mnmC (tRNA 5-methylaminomethyl-2-thiouridine biosynthesis bifunctional protein MnmC) in Pseudomonas putida

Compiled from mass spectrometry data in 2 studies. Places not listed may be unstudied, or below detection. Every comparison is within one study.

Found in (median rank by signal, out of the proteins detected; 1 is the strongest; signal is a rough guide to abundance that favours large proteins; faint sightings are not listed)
cultured cells  #1500 of 3200 (2 studies, 560 to 2400)

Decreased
Pseudomonas putida KT2440 cells in early exponential growth | 30 mM NaF vs no NaF in PP_3125 deletion | 1.7x (n=3)
Pseudomonas putida KT2440 cells in early exponential growth | 0.2 mM NaF vs no NaF in crcB deletion | 1.6x (n=3)